# Caenorhabditis elegans 60S acidic ribosomal protein P2 (rla-2)

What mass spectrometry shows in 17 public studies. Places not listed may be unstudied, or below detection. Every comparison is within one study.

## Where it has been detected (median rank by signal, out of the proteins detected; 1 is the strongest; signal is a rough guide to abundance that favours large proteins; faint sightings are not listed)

adult worm	#100 of 2100 (1 study)
gonad	#130 of 2500 (1 study)
intestine	#150 of 2100 (1 study)
whole organism	#210 of 3800 (3 studies, 150 to 1100)
whole body	#290 of 5100 (3 studies, 230 to 410)
larva	#300 of 3300 (1 study)
germline	#230 of 720 (1 study)
dauer larva	#520 of 3100 (1 study)
young adult	#540 of 3000 (2 studies, 170 to 910)
whole animal	#980 of 4100 (2 studies, 340 to 1600)

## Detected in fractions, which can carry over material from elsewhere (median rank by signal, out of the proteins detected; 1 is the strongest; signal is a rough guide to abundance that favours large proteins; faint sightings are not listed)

whole-animal lysate, soluble fraction	#240 of 4000 (1 study)

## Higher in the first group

single whole aged Caenorhabditis elegans worms; mobility class C vs mobility class A: 2.8x (n=10)
single whole aged Caenorhabditis elegans worms; mobility class C vs mobility class B: 4x (n=10)
whole daf-2(e1370) mutant Caenorhabditis elegans larvae; L3 larvae (exiting dauer) vs dauer larvae: 2.3x (n=3)
insoluble fraction of lysate from non-synchronized hsp-17 deletion Caenorhabditis elegans heated at 37 °C; added Sip1 vs no added chaperone: 4.1x (n=4)
whole adult C. elegans worms; day 5 vs day 1 of adulthood, wild type: 2.3x (n=4)
whole adult C. elegans worms; day 15 vs day 1 of adulthood, wild type: 6.1x (n=4)

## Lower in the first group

single whole adult Caenorhabditis elegans worms; adult day 10 vs adult day 1: 3.3x (n=10)
single whole adult Caenorhabditis elegans worms; adult day 5 vs adult day 1: 1.6x (n=11)
single whole adult Caenorhabditis elegans worms; adult day 10 vs adult day 5: 2.1x (n=10)
whole L1 larvae of Caenorhabditis elegans (wild type N2); UV-B (60 mJ/cm2, 6 h) vs mock treatment: 1.7x (n=5)
whole adult C. elegans worms; daf-2(e1370) vs wild type, both at day 15 of adulthood: 4.4x (n=4)
whole adult Caenorhabditis elegans worms fed E. coli HT115; adult day 12 vs adult day 2, both control RNAi: 2.1x (n=5)

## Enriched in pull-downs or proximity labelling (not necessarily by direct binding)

anti-GFP pull-downs from RNase-treated embryo extracts of C. elegans expressing SUT-1::GFP; SUT-1::GFP pull-down vs control beads, RNase-treated extract: 6.4x (n=3)

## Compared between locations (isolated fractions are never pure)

Caenorhabditis elegans; gonad vs intestine, tissue pooled from five worms: 1.6x lower (n=4)